# Protein content of an unstressed yeast strain expressing eIF4G2 as its only eIF4G (rows 1–259 of 1036)

Budding yeast carries two eIF4G paralogues that scaffold the eIF4F cap-binding complex. In this homogenic strain, built in the BY4742 background, eIF4G2 (TIF4632) is the only eIF4G and is expressed at about the level of total eIF4G in wild-type cells. Whole-cell extracts were taken from exponentially growing cells in synthetic complete glucose medium without stress.

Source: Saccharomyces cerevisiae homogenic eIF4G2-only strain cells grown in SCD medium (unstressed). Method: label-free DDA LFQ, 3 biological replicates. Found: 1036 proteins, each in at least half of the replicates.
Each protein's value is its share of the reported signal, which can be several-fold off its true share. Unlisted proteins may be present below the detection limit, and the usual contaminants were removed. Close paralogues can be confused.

rank	gene_name	name	abundance (%)	found_in
1	TDH3	Glyceraldehyde-3-phosphate dehydrogenase 3	5.4	3/3
2	TEF1	Elongation factor 1-alpha	4.1	3/3
3	PDC1	Pyruvate decarboxylase isozyme 1	3.6	3/3
4	ADH1	Alcohol dehydrogenase 1	3	3/3
5	CDC19	Pyruvate kinase 1	2.5	3/3
6	ENO2	Enolase 2	2.5	3/3
7	RPS1B	Small ribosomal subunit protein eS1B	2.1	3/3
8	PGK1	Phosphoglycerate kinase	1.6	3/3
9	TPI1	Triosephosphate isomerase	1.3	3/3
10	PYK2	Pyruvate kinase 2	1.2	3/3
11	FBA1	Fructose-bisphosphate aldolase	0.98	3/3
12	GPM1	Phosphoglycerate mutase 1	0.95	3/3
13	RPS0B	Small ribosomal subunit protein uS2B	0.92	3/3
14	RPS3	Small ribosomal subunit protein uS3	0.87	3/3
15	SSB2	Ribosome-associated molecular chaperone SSB2	0.87	3/3
16	SSA2	Heat shock protein SSA2	0.84	3/3
17	RPS15	Small ribosomal subunit protein uS19	0.84	3/3
18	RPL16A	Large ribosomal subunit protein uL13A	0.84	3/3
19	RPS13	Small ribosomal subunit protein uS15	0.84	3/3
20	RPS11B/RPS11A	Small ribosomal subunit protein uS17B	0.75	3/3
21	ASC1	Small ribosomal subunit protein RACK1	0.74	3/3
22	RPL4A	Large ribosomal subunit protein uL4A	0.72	3/3
23	RPL18B/RPL18A	Large ribosomal subunit protein eL18B	0.69	3/3
24	RPS8B/RPS8A	Small ribosomal subunit protein eS8B	0.65	3/3
25	RPL6B	Large ribosomal subunit protein eL6B	0.64	3/3
26	RPL2B/RPL2A	Large ribosomal subunit protein uL2B	0.62	3/3
27	RPL13B	Large ribosomal subunit protein eL13B	0.62	3/3
28	RPS18B/RPS18A	Small ribosomal subunit protein uS13B	0.61	3/3
29	RPS26A/RPS26B	Small ribosomal subunit protein eS26A	0.59	3/3
30	EFT1	Elongation factor 2	0.59	3/3
31	RPL16B	Large ribosomal subunit protein uL13B	0.58	3/3
32	RPL26B	Large ribosomal subunit protein uL24B	0.58	3/3
33	RPP0	Large ribosomal subunit protein uL10	0.58	3/3
34	RPL17A	Large ribosomal subunit protein uL22A	0.56	3/3
35	RPL23B/RPL23A	Large ribosomal subunit protein uL14B	0.56	3/3
36	RPS2	Small ribosomal subunit protein uS5	0.56	3/3
37	RPS6B/RPS6A	Small ribosomal subunit protein eS6B	0.55	3/3
38	RPL8B	Large ribosomal subunit protein eL8B	0.55	3/3
39	RPL21A	Large ribosomal subunit protein eL21A	0.55	3/3
40	RPS27B/RPS27A	Small ribosomal subunit protein eS27B	0.53	3/3
41	RPS14B	Small ribosomal subunit protein uS11B	0.52	3/3
42	RPL12B/RPL12A	Large ribosomal subunit protein uL11B	0.52	3/3
43	RPL20B/RPL20A	Large ribosomal subunit protein eL20B	0.51	3/3
44	RPS16B/RPS16A	Small ribosomal subunit protein uS9B	0.51	3/3
45	RPL30	Large ribosomal subunit protein eL30	0.5	3/3
46	RPL7A	Large ribosomal subunit protein uL30A	0.49	3/3
47	RPL34A/RPL34B	Large ribosomal subunit protein eL34A	0.49	3/3
48	RPS5	Small ribosomal subunit protein uS7	0.49	3/3
49	RPS9B	Small ribosomal subunit protein uS4B	0.49	3/3
50	RPS22B/RPS22A	Small ribosomal subunit protein uS8B	0.49	3/3
51	RPL5	Large ribosomal subunit protein uL18	0.48	3/3
52	TSL1	Trehalose synthase complex regulatory subunit TSL1	0.48	3/3
53	AHP1	Peroxiredoxin AHP1	0.48	3/3
54	TIF1	ATP-dependent RNA helicase eIF4A	0.48	3/3
55	RPL11B/RPL11A	Large ribosomal subunit protein uL5B	0.47	3/3
56	RPS24B/RPS24A	Small ribosomal subunit protein eS24B	0.47	3/3
57	ACT1	Actin	0.46	3/3
58	RPL14A	Large ribosomal subunit protein eL14A	0.46	3/3
59	RPL15A	Large ribosomal subunit protein eL15A	0.45	3/3
60	RPL19B/RPL19A	Large ribosomal subunit protein eL19	0.45	3/3
61	RPL9A	Large ribosomal subunit protein uL6A	0.44	3/3
62	RPS20	Small ribosomal subunit protein uS10	0.44	3/3
63	RPL1B/RPL1A	Large ribosomal subunit protein uL1B	0.43	3/3
64	RPL3	Large ribosomal subunit protein uL3	0.43	3/3
65	HSC82	ATP-dependent molecular chaperone HSC82	0.43	3/3
66	RPL33A	Large ribosomal subunit protein eL33A	0.43	3/3
67	RPS19B/RPS19A	Small ribosomal subunit protein eS19B	0.43	3/3
68	RPL10	Large ribosomal subunit protein uL16	0.42	3/3
69	YEF3	Elongation factor 3A	0.42	3/3
70	RPL25	Large ribosomal subunit protein uL23	0.4	3/3
71	RPS10A/RPS10B	Small ribosomal subunit protein eS10A	0.4	3/3
72	RPS7B	Small ribosomal subunit protein eS7B	0.4	3/3
73	PMA1/PMA2	Plasma membrane ATPase 1	0.4	3/3
74	RPS17B/RPS17A	Small ribosomal subunit protein eS17B	0.39	3/3
75	TDH2	Glyceraldehyde-3-phosphate dehydrogenase 2	0.39	3/3
76	GSP1/GSP2	GTP-binding nuclear protein GSP1/CNR1	0.37	3/3
77	RPL43B/RPL43A	Large ribosomal subunit protein eL43B	0.37	3/3
78	RPS25A/RPS25B	Small ribosomal subunit protein eS25A	0.37	3/3
79	HTB2/HTB1	Histone H2B.2	0.36	3/3
80	ALD6	Magnesium-activated aldehyde dehydrogenase, cytosolic	0.36	3/3
81	EFB1	Elongation factor 1-beta	0.35	3/3
82	RPS4B/RPS4A	Small ribosomal subunit protein eS4B	0.35	3/3
83	SSB1	Ribosome-associated molecular chaperone SSB1	0.35	3/3
84	RPS7A	Small ribosomal subunit protein eS7A	0.34	3/3
85	TSA1	Peroxiredoxin TSA1	0.33	3/3
86	RPS12	Small ribosomal subunit protein eS12	0.33	3/3
87	RPS23B/RPS23A	Small ribosomal subunit protein uS12B	0.32	3/3
88	RPL31A/RPL31B	Large ribosomal subunit protein eL31A	0.32	3/3
89	RPL27B/RPL27A	Large ribosomal subunit protein eL27B	0.31	3/3
90	SAH1	Adenosylhomocysteinase	0.31	3/3
91	PGI1	Glucose-6-phosphate isomerase	0.3	3/3
92	GPP1	Glycerol-1-phosphate phosphohydrolase 1	0.3	3/3
93	RPG1	Eukaryotic translation initiation factor 3 subunit A	0.3	3/3
94	ARO8	Aromatic/aminoadipate aminotransferase 1	0.29	3/3
95	RPS28A	Small ribosomal subunit protein eS28A	0.29	3/3
96	RPL36B	Large ribosomal subunit protein eL36B	0.28	3/3
97	HHF1	Histone H4	0.28	3/3
98	RPL32	Large ribosomal subunit protein eL32	0.27	3/3
99	GLT1	Glutamate synthase [NADH]	0.27	3/3
100	RPL24A	Large ribosomal subunit protein eL24A	0.26	3/3
101	RPL35B/RPL35A	Large ribosomal subunit protein uL29B	0.26	3/3
102	RPS21A	Small ribosomal subunit protein eS21A	0.26	3/3
103	PSA1	Mannose-1-phosphate guanyltransferase	0.25	3/3
104	TKL1	Transketolase 1	0.25	3/3
105	HHT1	Histone H3	0.25	3/3
106	HXK2	Hexokinase-2	0.24	3/3
107	TEF4	Elongation factor 1-gamma 2	0.24	3/3
108	RPS31/RPL40B/RPL40A/…	Ubiquitin-ribosomal protein eS31 fusion protein	0.22	3/3
109	SSE1	Heat shock protein homolog SSE1	0.22	3/3
110	TRX2	Thioredoxin-2	0.22	3/3
111	RPL28	Large ribosomal subunit protein uL15	0.22	3/3
112	RPS30B/RPS30A	Small ribosomal subunit protein eS30B	0.21	3/3
113	BMH1	Protein BMH1	0.21	3/3
114	SAM2	S-adenosylmethionine synthase 2	0.21	3/3
115	TY1B-ER1/TY1B-PR1	Transposon Ty1-ER1 Gag-Pol polyprotein	0.21	3/3
116	ADO1	Adenosine kinase	0.2	3/3
117	RPS1A	Small ribosomal subunit protein eS1A	0.19	3/3
118	RPL38	Large ribosomal subunit protein eL38	0.19	3/3
119	MET6	5-methyltetrahydropteroyltriglutamate--homocysteine methyltransferase	0.19	3/3
120	TMA19	Translationally-controlled tumor protein homolog	0.19	3/3
121	SOD1	Superoxide dismutase [Cu-Zn]	0.18	3/3
122	FPR1	FK506-binding protein 1	0.18	3/3
123	HTA2/HTA1	Histone H2A.2	0.17	3/3
124	CPR1	Peptidyl-prolyl cis-trans isomerase	0.17	3/3
125	GND1	6-phosphogluconate dehydrogenase, decarboxylating 1	0.16	3/3
126	URA1	Dihydroorotate dehydrogenase (fumarate)	0.16	3/3
127	STM1	Suppressor protein STM1	0.16	3/3
128	VMA2	V-type proton ATPase subunit B	0.15	3/3
129	QRI1	UDP-N-acetylglucosamine pyrophosphorylase	0.15	3/3
130	SSD1	Protein SSD1	0.15	3/3
131	SSA1	Heat shock protein SSA1	0.15	3/3
132	ILV5	Ketol-acid reductoisomerase, mitochondrial	0.13	3/3
133	ENO1	Enolase 1	0.13	3/3
134	RPP2A	Large ribosomal subunit protein P2A	0.13	3/3
135	VMA1	V-type proton ATPase catalytic subunit A	0.12	3/3
136	FAS1	Fatty acid synthase subunit beta	0.12	3/3
137	SSC1	Import motor subunit, mitochondrial	0.12	3/3
138	ARF1	ADP-ribosylation factor 1	0.12	3/3
139	OLA1	Obg-like ATPase 1	0.12	3/3
140	ADH3	Alcohol dehydrogenase 3, mitochondrial	0.12	3/3
141	ACC1	Acetyl-CoA carboxylase	0.12	3/3
142	ARA1	D-arabinose dehydrogenase [NAD(P)+] heavy chain	0.12	3/3
143	PAB1	Polyadenylate-binding protein, cytoplasmic and nuclear	0.11	3/3
144	SHM2	Serine hydroxymethyltransferase, cytosolic	0.11	3/3
145	HSP60	Heat shock protein 60, mitochondrial	0.11	3/3
146	GPD1	Glycerol-3-phosphate dehydrogenase [NAD(+)] 1	0.11	3/3
147	RPL17B	Large ribosomal subunit protein uL22B	0.11	3/3
148	YNL134C	Uncharacterized protein YNL134C	0.11	3/3
149	GUA1	GMP synthase [glutamine-hydrolyzing]	0.11	3/3
150	EGD2	Nascent polypeptide-associated complex subunit alpha	0.11	3/3
151	DED1	ATP-dependent RNA helicase DED1	0.11	3/3
152	SAM1	S-adenosylmethionine synthase 1	0.11	3/3
153	POR1	Non-selective voltage-gated ion channel 1	0.1	3/3
154	CYS4	Cystathionine beta-synthase	0.1	3/3
155	PFK2	ATP-dependent 6-phosphofructokinase subunit beta	0.1	3/3
156	SEC53	Phosphomannomutase	0.1	3/3
157	PDB1	Pyruvate dehydrogenase E1 component subunit beta, mitochondrial	0.1	3/3
158	IMD3	Inosine-5'-monophosphate dehydrogenase 3	0.096	3/3
159	IPP1	Inorganic pyrophosphatase	0.095	3/3
160	SES1	Serine--tRNA ligase, cytoplasmic	0.094	3/3
161	TRP5	Tryptophan synthase	0.09	3/3
162	RPL26A	Large ribosomal subunit protein uL24A	0.09	3/3
163	MIA40	Mitochondrial intermembrane space import and assembly protein 40	0.09	3/3
164	OYE2	NADPH dehydrogenase 2	0.09	3/3
165	THS1	Threonine--tRNA ligase, cytoplasmic	0.09	3/3
166	BMH2	Protein BMH2	0.088	3/3
167	RPL33B	Large ribosomal subunit protein eL33B	0.087	3/3
168	ATP1	ATP synthase subunit alpha, mitochondrial	0.087	3/3
169	RNR4	Ribonucleoside-diphosphate reductase small chain 2	0.085	3/3
170	HOM6	Homoserine dehydrogenase	0.085	3/3
171	KRS1	Lysine--tRNA ligase, cytoplasmic	0.084	3/3
172	GUK1	Guanylate kinase	0.083	3/3
173	HAS1	ATP-dependent RNA helicase HAS1	0.082	3/3
174	PET9	ADP,ATP carrier protein 2	0.082	3/3
175	CRN1	Coronin-like protein	0.082	3/3
176	ZUO1	Zuotin	0.081	3/3
177	DPS1	Aspartate--tRNA ligase, cytoplasmic	0.081	3/3
178	DED81	Asparagine--tRNA ligase, cytoplasmic	0.08	3/3
179	ARC1	tRNA-aminoacylation cofactor ARC1	0.08	3/3
180	PFK1	ATP-dependent 6-phosphofructokinase subunit alpha	0.079	3/3
181	SSZ1	Ribosome-associated complex subunit SSZ1	0.078	3/3
182	GUS1	Glutamate--tRNA ligase, cytoplasmic	0.078	3/3
183	RPS29A	Small ribosomal subunit protein uS14A	0.078	3/3
184	FUR1	Uracil phosphoribosyltransferase	0.078	3/3
185	CYS3	Cystathionine gamma-lyase	0.077	3/3
186	YRA1	RNA annealing protein YRA1	0.077	3/3
187	ERG10	Acetyl-CoA acetyltransferase	0.076	3/3
188	GCD11	Eukaryotic translation initiation factor 2 subunit gamma	0.076	3/3
189	LAT1	Dihydrolipoyllysine-residue acetyltransferase component of pyruvate dehydrogenase complex, mitochondrial	0.075	3/3
190	TAL1	Transaldolase	0.075	3/3
191	HYP2	Eukaryotic translation initiation factor 5A-1	0.073	3/3
192	ADK1	Adenylate kinase	0.073	3/3
193	RNR2	Ribonucleoside-diphosphate reductase small chain 1	0.072	3/3
194	RPL6A	Large ribosomal subunit protein eL6A	0.071	3/3
195	RPL22A	Large ribosomal subunit protein eL22A	0.071	3/3
196	DBP5	ATP-dependent RNA helicase DBP5	0.071	3/3
197	FAS2	Fatty acid synthase subunit alpha	0.07	3/3
198	SAR1	Small COPII coat GTPase SAR1	0.069	3/3
199	RIB4	6,7-dimethyl-8-ribityllumazine synthase	0.069	3/3
200	CHC1	Clathrin heavy chain	0.068	3/3
201	ACS2	Acetyl-coenzyme A synthetase 2	0.067	3/3
202	MMF1	Protein MMF1, mitochondrial	0.066	3/3
203	SUB2	ATP-dependent RNA helicase SUB2	0.066	3/3
204	MBF1	Multiprotein-bridging factor 1	0.066	3/3
205	GRS1	Glycine--tRNA ligase 1, mitochondrial	0.065	3/3
206	YDR341C	Arginine--tRNA ligase, cytoplasmic	0.064	3/3
207	CDC33	Eukaryotic translation initiation factor 4E	0.063	3/3
208	VMA6	V-type proton ATPase subunit d	0.062	3/3
209	NOP2	25S rRNA (cytosine(2870)-C(5))-methyltransferase	0.062	3/3
210	ARO4	Phospho-2-dehydro-3-deoxyheptonate aldolase, tyrosine-inhibited	0.061	3/3
211	BAT1	Branched-chain-amino-acid aminotransferase, mitochondrial	0.059	3/3
212	GLN1	Glutamine synthetase	0.058	3/3
213	YDJ1	Mitochondrial protein import protein MAS5	0.056	3/3
214	SPE3	Spermidine synthase SPE3	0.055	3/3
215	STI1	Heat shock protein STI1	0.055	3/3
216	RTN1	Reticulon-like protein 1	0.055	3/3
217	CDC48	Cell division control protein 48	0.055	3/3
218	RPL24B	Large ribosomal subunit protein eL24B	0.055	3/3
219	CDC60	Leucine--tRNA ligase, cytoplasmic	0.054	3/3
220	ACO1	Aconitate hydratase, mitochondrial	0.054	3/3
221	ERG13	Hydroxymethylglutaryl-CoA synthase	0.054	3/3
222	VMA4	V-type proton ATPase subunit E	0.054	3/3
223	COF1	Cofilin	0.053	3/3
224	CAM1	Elongation factor 1-gamma 1	0.053	3/3
225	LYS21	Homocitrate synthase, mitochondrial	0.053	3/3
226	ALA1	Alanine--tRNA ligase, mitochondrial	0.053	3/3
227	RPL39	Large ribosomal subunit protein eL39	0.053	2/3
228	AAT2	Aspartate aminotransferase, cytoplasmic	0.053	3/3
229	TIF3	Eukaryotic translation initiation factor 4B	0.052	3/3
230	RPL8A	Large ribosomal subunit protein eL8A	0.052	3/3
231	ABP1	Actin-binding protein	0.052	3/3
232	IMD4	Inosine-5'-monophosphate dehydrogenase 4	0.052	3/3
233	HOM2	Aspartate-semialdehyde dehydrogenase	0.052	3/3
234	KAR2	Endoplasmic reticulum chaperone BiP	0.052	3/3
235	ERG20	Farnesyl pyrophosphate synthase	0.051	3/3
236	ATP2	ATP synthase subunit beta, mitochondrial	0.05	3/3
237	FRS1	Phenylalanine--tRNA ligase beta subunit	0.05	3/3
238	PHO88	SRP-independent targeting protein 3	0.05	3/3
239	THR4	Threonine synthase	0.05	3/3
240	TUB2	Tubulin beta chain	0.049	3/3
241	CPR6	Peptidyl-prolyl cis-trans isomerase CPR6	0.049	3/3
242	EGD1	Nascent polypeptide-associated complex subunit beta-1	0.049	3/3
243	RPL37A	Large ribosomal subunit protein eL37A	0.049	3/3
244	TDH1	Glyceraldehyde-3-phosphate dehydrogenase 1	0.048	3/3
245	YPT1	GTP-binding protein YPT1	0.048	3/3
246	ASN2	Asparagine synthetase [glutamine-hydrolyzing] 2	0.046	3/3
247	NOP1	rRNA 2'-O-methyltransferase fibrillarin	0.046	3/3
248	UBA1	Ubiquitin-activating enzyme E1 1	0.046	3/3
249	UGP1	UTP--glucose-1-phosphate uridylyltransferase	0.045	3/3
250	ADE3	C-1-tetrahydrofolate synthase, cytoplasmic	0.045	3/3
251	SEC14	SEC14 cytosolic factor	0.045	3/3
252	NPL3	Serine/arginine (SR)-type shuttling mRNA binding protein NPL3	0.045	3/3
253	VPH1	V-type proton ATPase subunit a, vacuolar isoform	0.044	3/3
254	RPP2B	Large ribosomal subunit protein P2B	0.044	3/3
255	ILV3	Dihydroxy-acid dehydratase, mitochondrial	0.043	3/3
256	TRR1	Thioredoxin reductase 1	0.043	3/3
257	DLD3	D-2-hydroxyglutarate--pyruvate transhydrogenase DLD3	0.042	3/3
258	SHM1	Serine hydroxymethyltransferase, mitochondrial	0.042	3/3
259	ARB1	ABC transporter ATP-binding protein ARB1	0.042	3/3

Glycolytic enzymes (TDH3, PDC1, ADH1, CDC19, ENO2), elongation factor 1-alpha and a large set of ribosomal proteins occupy the top ranks, as expected for yeast growing on glucose.